Whole-cell proteome of Escherichia coli MG1655 ibpA-yfp carrying an empty vector [1-394 of 1182]

Escherichia coli K-12 MG1655, engineered so that the aggregate-binding small heat shock protein IbpA is fused to yellow fluorescent protein, was grown in LB broth at 37 °C. The cells carried the empty low-copy plasmid pRK767 and received no stress treatment. This serves as the baseline whole-cell extract for studying the locus of heat resistance.

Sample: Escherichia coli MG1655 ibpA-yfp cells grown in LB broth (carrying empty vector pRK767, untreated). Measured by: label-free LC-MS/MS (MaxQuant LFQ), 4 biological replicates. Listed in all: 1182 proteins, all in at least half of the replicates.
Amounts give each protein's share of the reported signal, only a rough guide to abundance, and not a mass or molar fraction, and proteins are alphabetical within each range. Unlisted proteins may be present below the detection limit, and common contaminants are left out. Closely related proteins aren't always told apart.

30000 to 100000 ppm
tnaA (Tryptophanase) [P0A853]; tufB/tufA (Elongation factor Tu 2) [P0CE48].

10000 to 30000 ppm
aceE (Pyruvate dehydrogenase E1 component) [P0AFG8]; clpB (Chaperone protein ClpB) [P63284]; dnaK (Chaperone protein DnaK) [P0A6Y8]; fusA (Elongation factor G) [P0A6M8]; gapA (Glyceraldehyde-3-phosphate dehydrogenase A) [P0A9B2]; groEL (Chaperonin GroEL) [P0A6F5]; ompA (Outer membrane protein A) [P0A910]; pflB (Formate acetyltransferase 1) [P09373]; rbsB (Ribose import binding protein RbsB) [P02925]; rpsA (Small ribosomal subunit protein bS1) [P0AG67].

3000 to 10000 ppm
aceF (Dihydrolipoyllysine-residue acetyltransferase component of pyruvate dehydrogenase complex) [P06959]; acnB (Aconitate hydratase B) [P36683]; adhE (Bifunctional aldehyde-alcohol dehydrogenase AdhE) [P0A9Q7]; ahpC (Alkyl hydroperoxide reductase C) [P0AE08]; ansB (L-asparaginase 2) [P00805]; aspA (Aspartate ammonia-lyase) [P0AC38]; atpA (ATP synthase subunit alpha) [P0ABB0]; atpD (ATP synthase subunit beta) [P0ABB4]; cydA (Cytochrome bd-I ubiquinol oxidase subunit 1) [P0ABJ9]; dhaK (PEP-dependent dihydroxyacetone kinase, dihydroxyacetone-binding subunit DhaK) [P76015]; eno (Enolase) [P0A6P9]; fabB (3-oxoacyl-[acyl-carrier-protein] synthase 1) [P0A953]; fbaA (Fructose-bisphosphate aldolase class 2) [P0AB71]; frdA (Fumarate reductase flavoprotein subunit) [P00363]; gatY (D-tagatose-1,6-bisphosphate aldolase subunit GatY) [P0C8J6]; gatZ (D-tagatose-1,6-bisphosphate aldolase subunit GatZ) [P0C8J8]; glpK (Glycerol kinase) [P0A6F3]; gnd (6-phosphogluconate dehydrogenase, decarboxylating) [P00350]; grcA (Autonomous glycyl radical cofactor) [P68066]; groES (Co-chaperonin GroES) [P0A6F9]; htpG (Chaperone protein HtpG) [P0A6Z3]; hupA (DNA-binding protein HU-alpha) [P0ACF0]; icd (Isocitrate dehydrogenase [NADP]) [P08200]; katG (Catalase-peroxidase) [P13029]; lpdA (Dihydrolipoyl dehydrogenase) [P0A9P0].
mdh (Malate dehydrogenase) [P61889]; ompC (Outer membrane porin C) [P06996]; ompF (Outer membrane porin F) [P02931]; pgk (Phosphoglycerate kinase) [P0A799]; pta (Phosphate acetyltransferase) [P0A9M8]; putA (Bifunctional protein PutA) [P09546]; rplA (Large ribosomal subunit protein uL1) [P0A7L0]; rplB (Large ribosomal subunit protein uL2) [P60422]; rplC (Large ribosomal subunit protein uL3) [P60438]; rplD (Large ribosomal subunit protein uL4) [P60723]; rplE (Large ribosomal subunit protein uL5) [P62399]; rplF (Large ribosomal subunit protein uL6) [P0AG55]; rplI (Large ribosomal subunit protein bL9) [P0A7R1]; rplJ (Large ribosomal subunit protein uL10) [P0A7J3]; rplK (Large ribosomal subunit protein uL11) [P0A7J7]; rplM (Large ribosomal subunit protein uL13) [P0AA10]; rplV (Large ribosomal subunit protein uL22) [P61175]; rplX (Large ribosomal subunit protein uL24) [P60624]; rpoA (DNA-directed RNA polymerase subunit alpha) [P0A7Z4]; rpoB (DNA-directed RNA polymerase subunit beta) [P0A8V2]; rpoC (DNA-directed RNA polymerase subunit beta') [P0A8T7]; rpsB (Small ribosomal subunit protein uS2) [P0A7V0]; rpsC (Small ribosomal subunit protein uS3) [P0A7V3]; rpsD (Small ribosomal subunit protein uS4) [P0A7V8]; rpsE (Small ribosomal subunit protein uS5) [P0A7W1].
rpsG (Small ribosomal subunit protein uS7) [P02359]; rpsJ (Small ribosomal subunit protein uS10) [P0A7R5]; sdhA (Succinate dehydrogenase flavoprotein subunit) [P0AC41]; sucA (2-oxoglutarate dehydrogenase E1 component) [P0AFG3]; sucB (Dihydrolipoyllysine-residue succinyltransferase component of 2-oxoglutarate dehydrogenase complex) [P0AFG6]; talB (Transaldolase B) [P0A870]; tar (Methyl-accepting chemotaxis protein II) [P07017]; tig (Trigger factor) [P0A850]; tktA (Transketolase 1) [P27302]; tpx (Thiol peroxidase) [P0A862]; tsf (Elongation factor Ts) [P0A6P1].

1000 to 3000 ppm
accC (Biotin carboxylase) [P24182]; ackA (Acetate kinase) [P0A6A3]; acrA (Multidrug efflux pump subunit AcrA) [P0AE06]; alaS (Alanine--tRNA ligase) [P00957]; aldA (Lactaldehyde dehydrogenase) [P25553]; asnS (Asparagine--tRNA ligase) [P0A8M0]; aspC (Aspartate aminotransferase) [P00509]; aspS (Aspartate--tRNA ligase) [P21889]; atpF (ATP synthase subunit b) [P0ABA0]; atpG (ATP synthase gamma chain) [P0ABA6]; bamA (Outer membrane protein assembly factor BamA) [P0A940]; clpA (ATP-dependent Clp protease ATP-binding subunit ClpA) [P0ABH9]; crp (DNA-binding transcriptional dual regulator CRP) [P0ACJ8]; crr (PTS system glucose-specific EIIA component) [P69783]; cspE (Cold shock-like protein CspE) [P0A972].
cysK (Cysteine synthase A) [P0ABK5]; dapD (2,3,4,5-tetrahydropyridine-2,6-dicarboxylate N-succinyltransferase) [P0A9D8]; degP (Periplasmic serine endoprotease DegP) [P0C0V0]; dhaL (PEP-dependent dihydroxyacetone kinase, ADP-binding subunit DhaL) [P76014]; dmsA (Dimethyl sulfoxide reductase DmsA) [P18775]; dps (DNA protection during starvation protein) [P0ABT2]; ettA (Energy-dependent translational throttle protein EttA) [P0A9W3]; fabA (3-hydroxydecanoyl-[acyl-carrier-protein] dehydratase) [P0A6Q3]; fabG (3-oxoacyl-[acyl-carrier-protein] reductase FabG) [P0AEK2]; fabI (Enoyl-[acyl-carrier-protein] reductase [NADH] FabI) [P0AEK4]; frdB (Fumarate reductase iron-sulfur subunit) [P0AC47]; ftnA (Bacterial non-heme ferritin) [P0A998]; ftsH (ATP-dependent zinc metalloprotease FtsH) [P0AAI3]; ftsZ (Cell division protein FtsZ) [P0A9A6]; fumA (Fumarate hydratase class I, aerobic) [P0AC33].
gcvP (Glycine dehydrogenase (decarboxylating)) [P33195]; gcvT (Aminomethyltransferase) [P27248]; glmS (Glutamine--fructose-6-phosphate aminotransferase [isomerizing]) [P17169]; gltA (Citrate synthase) [P0ABH7]; glyA (Serine hydroxymethyltransferase) [P0A825]; glyS (Glycine--tRNA ligase beta subunit) [P00961]; gpmA (2,3-bisphosphoglycerate-dependent phosphoglycerate mutase) [P62707]; gsiA (Glutathione import ATP-binding protein GsiA) [P75796]; gyrA (DNA gyrase subunit A) [P0AES4]; hflC (Modulator of FtsH protease HflC) [P0ABC3]; hldD (ADP-L-glycero-D-manno-heptose-6-epimerase) [P67910]; hslU (ATP-dependent protease ATPase subunit HslU) [P0A6H5]; hupB (DNA-binding protein HU-beta) [P0ACF4]; hybC (Hydrogenase-2 large chain) [P0ACE0]; ibpA (Small heat shock protein IbpA) [P0C054].
infB (Translation initiation factor IF-2) [P0A705]; infC (Translation initiation factor IF-3) [P0A707]; lamB (Maltoporin) [P02943]; leuS (Leucine--tRNA ligase) [P07813]; LHR3_WP_000101613.1; lon (Lon protease) [P0A9M0]; lpp (Major outer membrane lipoprotein Lpp) [P69776]; lysS (Lysine--tRNA ligase) [P0A8N3]; lysU (Lysine--tRNA ligase, heat inducible) [P0A8N5]; maeB (NADP-dependent malic enzyme) [P76558]; malE (Maltose/maltodextrin-binding periplasmic protein) [P0AEX9]; malP (Maltodextrin phosphorylase) [P00490]; manX (PTS system mannose-specific EIIAB component) [P69797]; metG (Methionine--tRNA ligase) [P00959]; mglB (D-galactose/methyl-galactoside binding periplasmic protein MglB) [P0AEE5].
minD (Septum site-determining protein MinD) [P0AEZ3]; mreB (Cell shape-determining protein MreB) [P0A9X4]; narG (Respiratory nitrate reductase 1 alpha chain) [P09152]; nrdA (Ribonucleoside-diphosphate reductase 1 subunit alpha) [P00452]; nuoC (NADH-quinone oxidoreductase subunit C/D) [P33599]; nuoG (NADH-quinone oxidoreductase subunit G) [P33602]; ompT (Protease 7) [P09169]; ompW (Outer membrane protein W) [P0A915]; ompX (Outer membrane protein X) [P0A917]; oppA (Periplasmic oligopeptide-binding protein OppA) [P23843]; pepN (Aminopeptidase N) [P04825]; pgi (Glucose-6-phosphate isomerase) [P0A6T1]; pnp (Polyribonucleotide nucleotidyltransferase) [P05055]; ppa (Inorganic pyrophosphatase) [P0A7A9]; proS (Proline--tRNA ligase) [P16659].
ptsH (Phosphocarrier protein HPr) [P0AA04]; ptsI (Phosphoenolpyruvate-protein phosphotransferase) [P08839]; purA (Adenylosuccinate synthetase) [P0A7D4]; pykA (Pyruvate kinase II) [P21599]; pykF (Pyruvate kinase I) [P0AD61]; pyrG (CTP synthase) [P0A7E5]; rbsA (Ribose import ATP-binding protein RbsA) [P04983]; rho (Transcription termination factor Rho) [P0AG30]; rne (Ribonuclease E) [P21513]; rplL (Large ribosomal subunit protein bL12) [P0A7K2]; rplN (Large ribosomal subunit protein uL14) [P0ADY3]; rplO (Large ribosomal subunit protein uL15) [P02413]; rplP (Large ribosomal subunit protein uL16) [P0ADY7]; rplQ (Large ribosomal subunit protein bL17) [P0AG44]; rplR (Large ribosomal subunit protein uL18) [P0C018].
rplS (Large ribosomal subunit protein bL19) [P0A7K6]; rplU (Large ribosomal subunit protein bL21) [P0AG48]; rplY (Large ribosomal subunit protein bL25) [P68919]; rpmB (Large ribosomal subunit protein bL28) [P0A7M2]; rpmC (Large ribosomal subunit protein uL29) [P0A7M6]; rpmD (Large ribosomal subunit protein uL30) [P0AG51]; rpsF (Small ribosomal subunit protein bS6) [C4ZR77]; rpsH (Small ribosomal subunit protein uS8) [P0A7W7]; rpsI (Small ribosomal subunit protein uS9) [P0A7X3]; rpsK (Small ribosomal subunit protein uS11) [P0A7R9]; rpsL (Small ribosomal subunit protein uS12) [P0A7S3]; rpsM (Small ribosomal subunit protein uS13) [P0A7S9]; rpsO (Small ribosomal subunit protein uS15) [P0ADZ4]; rpsP (Small ribosomal subunit protein bS16) [P0A7T3]; rpsR (Small ribosomal subunit protein bS18) [P0A7T7].
rpsS (Small ribosomal subunit protein uS19) [P0A7U3]; rpsT (Small ribosomal subunit protein bS20) [P0A7U7]; rpsU (Small ribosomal subunit protein bS21) [P68679]; sdhB (Succinate dehydrogenase iron-sulfur subunit) [P07014]; secD (Protein translocase subunit SecD) [P0AG90]; slyB (Outer membrane lipoprotein SlyB) [P0A905]; sodB (Superoxide dismutase [Fe]) [P0AGD3]; sthA (Soluble pyridine nucleotide transhydrogenase) [P27306]; sucC (Succinate--CoA ligase [ADP-forming] subunit beta) [P0A836]; sucD (Succinate--CoA ligase [ADP-forming] subunit alpha) [P0AGE9]; thrS (Threonine--tRNA ligase) [P0A8M3]; tolC (Outer membrane protein TolC) [P02930]; treB (PTS system trehalose-specific EIIBC component) [P36672]; treC (Trehalose-6-phosphate hydrolase) [P28904]; typA (GTP-binding protein TypA/BipA) [P32132].
uspG (Universal stress protein UP12) [P39177]; valS (Valine--tRNA ligase) [P07118]; wrbA (NAD(P)H dehydrogenase (quinone)) [P0A8G6]; yajQ (Nucleotide-binding protein YajQ) [P0A8E7]; ynfF (Probable dimethyl sulfoxide reductase chain YnfF) [P77783].

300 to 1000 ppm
accA (Acetyl-coenzyme A carboxylase carboxyl transferase subunit alpha) [P0ABD5]; accD (Acetyl-coenzyme A carboxylase carboxyl transferase subunit beta) [P0A9Q5]; aceA (Isocitrate lyase) [P0A9G6]; acpP (Acyl carrier protein) [P0A6A8]; acrB (Multidrug efflux pump subunit AcrB) [P31224]; acs (Acetyl-coenzyme A synthetase) [P27550]; add (Adenosine deaminase) [P22333]; adk (Adenylate kinase) [P69441]; agp (Glucose-1-phosphatase) [P19926]; ahpF (Alkyl hydroperoxide reductase subunit F) [P35340]; arcA (Aerobic respiration control protein ArcA) [P0A9Q1]; atpH (ATP synthase subunit delta) [P0ABA4]; bamC (Outer membrane protein assembly factor BamC) [P0A903]; bamD (Outer membrane protein assembly factor BamD) [P0AC02]; borD (Prophage lipoprotein Bor homolog) [P77330].
btuB (Vitamin B12 transporter BtuB) [P06129]; cheA (Chemotaxis protein CheA) [P07363]; cheW (Chemotaxis protein CheW) [P0A964]; clpP (ATP-dependent Clp protease proteolytic subunit) [P0A6G7]; clpX (ATP-dependent Clp protease ATP-binding subunit ClpX) [P0A6H1]; csrA (Carbon storage regulator) [P69913]; cydB (Cytochrome bd-I ubiquinol oxidase subunit 2) [P0ABK2]; cyoA (Cytochrome bo(3) ubiquinol oxidase subunit 2) [P0ABJ1]; cyoB (Cytochrome bo(3) ubiquinol oxidase subunit 1) [P0ABI8]; dacA (D-alanyl-D-alanine carboxypeptidase DacA) [P0AEB2]; dacC (D-alanyl-D-alanine carboxypeptidase DacC) [P08506]; dadA (D-amino acid dehydrogenase) [P0A6J5]; dapA (4-hydroxy-tetrahydrodipicolinate synthase) [P0A6L2]; dctA (Aerobic C4-dicarboxylate transport protein) [P0A830]; deoB (Phosphopentomutase) [P0A6K6].
deoD (Purine nucleoside phosphorylase DeoD-type) [P0ABP8]; der (GTPase Der) [P0A6P5]; dmsB (Anaerobic dimethyl sulfoxide reductase chain B) [P18776]; dnaJ (Chaperone protein DnaJ) [P08622]; dolP (Outer membrane lipoprotein DolP) [P64596]; fabD (Malonyl CoA-acyl carrier protein transacylase) [P0AAI9]; fabF (3-oxoacyl-[acyl-carrier-protein] synthase 2) [P0AAI5]; fabZ (3-hydroxyacyl-[acyl-carrier-protein] dehydratase FabZ) [P0A6Q6]; fbaB (Fructose-bisphosphate aldolase class 1) [P0A991]; fbp (Fructose-1,6-bisphosphatase class 1) [P0A993]; fdoG (Formate dehydrogenase-O major subunit) [P32176]; fkpA (FKBP-type peptidyl-prolyl cis-trans isomerase FkpA) [P45523]; fliC (Flagellin) [P04949]; fliF (Flagellar M-ring protein) [P25798]; flu (Antigen 43) [P39180].
frr (Ribosome-recycling factor) [P0A805]; fumB (Fumarate hydratase class I, anaerobic) [P14407]; galK (Galactokinase) [P0A6T3]; galU (UTP--glucose-1-phosphate uridylyltransferase) [P0AEP3]; gatA (PTS system galactitol-specific EIIA component) [P69828]; glcB (Malate synthase G) [P37330]; glmM (Phosphoglucosamine mutase) [P31120]; glmU (Bifunctional protein GlmU) [P0ACC7]; glnA (Glutamine synthetase) [P0A9C5]; glnH (Glutamine-binding periplasmic protein) [P0AEQ3]; glnS (Glutamine--tRNA ligase) [P00962]; glpD (Aerobic glycerol-3-phosphate dehydrogenase) [P13035]; glpQ (Glycerophosphodiester phosphodiesterase, periplasmic) [P09394]; gltB (Glutamate synthase [NADPH] large chain) [P09831]; gltX (Glutamate--tRNA ligase) [P04805].
glyQ (Glycine--tRNA ligase alpha subunit) [C4ZXF0]; gpmI (2,3-bisphosphoglycerate-independent phosphoglycerate mutase) [P37689]; grpE (Protein GrpE) [P09372]; guaA (GMP synthase [glutamine-hydrolyzing]) [P04079]; guaB (Inosine-5'-monophosphate dehydrogenase) [P0ADG7]; gyrB (DNA gyrase subunit B) [P0AES6]; hemL (Glutamate-1-semialdehyde 2,1-aminomutase) [P23893]; hflK (Modulator of FtsH protease HflK) [P0ABC7]; hfq (RNA-binding protein Hfq) [P0A6X3]; hisS (Histidine--tRNA ligase) [P60906]; hldE (Bifunctional protein HldE) [P76658]; hns (DNA-binding protein H-NS) [P0ACF8]; hsdR (Type I restriction enzyme EcoKI endonuclease subunit) [P08956]; ihfB (Integration host factor subunit beta) [P0A6Y1]; ileS (Isoleucine--tRNA ligase) [P00956].
iscS (Cysteine desulfurase IscS) [P0A6B7]; ispG (4-hydroxy-3-methylbut-2-en-1-yl diphosphate synthase (flavodoxin)) [P62620]; kbl (2-amino-3-ketobutyrate coenzyme A ligase) [P0AB77]; kbp (Potassium binding protein Kbp) [P0ADE6]; kdsA (2-dehydro-3-deoxyphosphooctonate aldolase) [P0A715]; lepA (Elongation factor 4) [P60785]; lldD (L-lactate dehydrogenase) [P33232]; lptD (LPS-assembly protein LptD) [P31554]; lrp (Leucine-responsive regulatory protein) [P0ACJ0]; luxS (S-ribosylhomocysteine lyase) [P45578]; malK (Maltose/maltodextrin import ATP-binding protein MalK) [P68187]; mdoG (Glucans biosynthesis protein G) [P33136]; menB (1,4-dihydroxy-2-naphthoyl-CoA synthase) [P0ABU0]; metQ (D-methionine-binding lipoprotein MetQ) [P28635]; mfd (Transcription-repair-coupling factor) [P30958].
mgtA (Magnesium-transporting ATPase, P-type 1) [P0ABB8]; moaB (Molybdenum cofactor biosynthesis protein B) [P0AEZ9]; mtlA (PTS system mannitol-specific EIICBA component) [P00550]; mukB (Chromosome partition protein MukB) [P22523]; mutS (DNA mismatch repair protein MutS) [P23909]; nagE (PTS system N-acetylglucosamine-specific EIICBA component) [P09323]; nanA (N-acetylneuraminate lyase) [P0A6L4]; napA (Periplasmic nitrate reductase) [P33937]; narH (Respiratory nitrate reductase 1 beta chain) [P11349]; ndk (Nucleoside diphosphate kinase) [P0A763]; nfsB (Oxygen-insensitive NAD(P)H nitroreductase) [P38489]; nrdD (Anaerobic ribonucleoside-triphosphate reductase) [P28903]; nuoB (NADH-quinone oxidoreductase subunit B) [P0AFC7]; nuoF (NADH-quinone oxidoreductase subunit F) [P31979]; nusA (Transcription termination/antitermination protein NusA) [P0AFF6].
nusG (Transcription termination/antitermination protein NusG) [P0AFG0]; ompR (DNA-binding dual transcriptional regulator OmpR) [P0AA16]; osmE (Osmotically-inducible putative lipoprotein OsmE) [P0ADB1]; osmY (Osmotically-inducible protein Y) [P0AFH8]; pal (Peptidoglycan-associated lipoprotein) [P0A912]; pepA (Cytosol aminopeptidase) [P68767]; pepB (Peptidase B) [P37095]; pepD (Cytosol non-specific dipeptidase) [P15288]; pepQ (Xaa-Pro dipeptidase) [P21165]; pepT (Peptidase T) [P29745]; pfkA (ATP-dependent 6-phosphofructokinase isozyme 1) [P0A796]; pgm (Phosphoglucomutase) [P36938]; pheS (Phenylalanine--tRNA ligase alpha subunit) [P08312]; pheT (Phenylalanine--tRNA ligase beta subunit) [P07395]; plsB (Glycerol-3-phosphate acyltransferase) [P0A7A7].
pntA (NAD(P) transhydrogenase subunit alpha) [P07001]; polA (DNA polymerase I) [P00582]; ppc (Phosphoenolpyruvate carboxylase) [P00864]; ppiB (Peptidyl-prolyl cis-trans isomerase B) [P23869]; ppiD (Periplasmic chaperone PpiD) [P0ADY1]; ppsA (Phosphoenolpyruvate synthase) [P23538]; prfB (Peptide chain release factor RF2) [P07012]; prlC (Oligopeptidase A) [P27298]; prs (Ribose-phosphate pyrophosphokinase) [P0A717]; ptsG (PTS system glucose-specific EIICB component) [P69786]; purB (Adenylosuccinate lyase) [P0AB89]; rapA (RNA polymerase-associated protein RapA) [P60240]; rbsD (D-ribose pyranase) [P04982]; recA (Protein RecA) [P0A7G6]; rfbA (Glucose-1-phosphate thymidylyltransferase 1) [P37744].
ribE (6,7-dimethyl-8-ribityllumazine synthase) [P61714]; ridA (2-iminobutanoate/2-iminopropanoate deaminase) [P0AF93]; rnb (Exoribonuclease 2) [P30850]; rnc (Ribonuclease 3) [P0A7Y0]; rnr (Ribonuclease R) [P21499]; rodZ (Cytoskeleton protein RodZ) [P27434]; rplT (Large ribosomal subunit protein bL20) [P0A7L3]; rpmA (Large ribosomal subunit protein bL27) [P0A7L8]; rpmE (Large ribosomal subunit protein bL31) [P0A7M9]; rpmF (Large ribosomal subunit protein bL32) [P0A7N4]; rpmG (Large ribosomal subunit protein bL33) [P0A7N9]; rpoD (RNA polymerase sigma factor RpoD) [P00579]; rpsN (Small ribosomal subunit protein uS14) [P0AG59]; rpsQ (Small ribosomal subunit protein uS17) [P0AG63]; sdaC (Serine transporter SdaC) [P0AAD6].
secA (Protein translocase subunit SecA) [P10408]; secB (Protein-export protein SecB) [P0AG86]; secY (Protein translocase subunit SecY) [P0AGA2]; selD (Selenide, water dikinase) [P16456]; serS (Serine--tRNA ligase) [P0A8L1]; skp (Chaperone protein Skp) [P0AEU7]; sodA (Superoxide dismutase [Mn]) [P00448]; speA (Biosynthetic arginine decarboxylase) [P21170]; sspA (Stringent starvation protein A) [P0ACA3]; tdcE (PFL-like enzyme TdcE) [P42632]; tolB (Tol-Pal system protein TolB) [P0A855]; tpiA (Triosephosphate isomerase) [P0A858]; trg (Methyl-accepting chemotaxis protein III) [P05704]; trxA (Thioredoxin 1) [P0AA25]; trxB (Thioredoxin reductase) [P0A9P4].
tsr (Methyl-accepting chemotaxis protein I) [P02942]; tsx (Nucleoside-specific channel-forming protein Tsx) [P0A927]; tyrS (Tyrosine--tRNA ligase) [P0AGJ9]; ubiE (Ubiquinone/menaquinone biosynthesis C-methyltransferase UbiE) [P0A887]; udp (Uridine phosphorylase) [P12758]; upp (Uracil phosphoribosyltransferase) [P0A8F0]; uspA (Universal stress protein A) [P0AED0]; uspE (Universal stress protein E) [P0AAC0]; uspF (Universal stress protein F) [P37903]; uxaC (Uronate isomerase) [P0A8G3]; wzzB (Chain length determinant protein) [P76372]; yajC (Sec translocon accessory complex subunit YajC) [P0ADZ7]; ybeZ (PhoH-like protein) [P0A9K3]; ybjP (Uncharacterized lipoprotein YbjP) [P75818]; ycfP (UPF0227 protein YcfP) [P0A8E1].
ychF (Ribosome-binding ATPase YchF) [P0ABU2]; ydgA (Protein YdgA) [P77804]; ydgH (Protein YdgH) [P76177]; ydjY (Uncharacterized protein YdjY) [P76220]; yeaD (Putative glucose-6-phosphate 1-epimerase) [P39173]; yfeX (Dye-decolorizing peroxidase YfeX) [P76536]; yfhH (Uncharacterized HTH-type transcriptional regulator YfhH) [P37767]; ygfZ (tRNA-modifying protein YgfZ) [P0ADE8]; yggE (Uncharacterized protein YggE) [P0ADS6]; ygiM (Uncharacterized protein YgiM) [P0ADT8]; yhgF (Protein YhgF) [P46837]; yibN (Uncharacterized protein YibN) [P0AG27]; yidC (Membrane protein insertase YidC) [P25714]; yqjD (Uncharacterized protein YqjD) [P64581]; zapG (Z-ring associated protein G) [P0ADW3].
zwf (Glucose-6-phosphate 1-dehydrogenase) [P0AC53].

The most abundant proteins are the usual core of a growing E. coli cell: tryptophanase, elongation factors Tu and G, the GroEL and DnaK chaperones, glycolytic enzymes such as GapA and enolase, and many ribosomal proteins. The high rank of tryptophanase is typical of cells grown in tryptone-rich LB medium.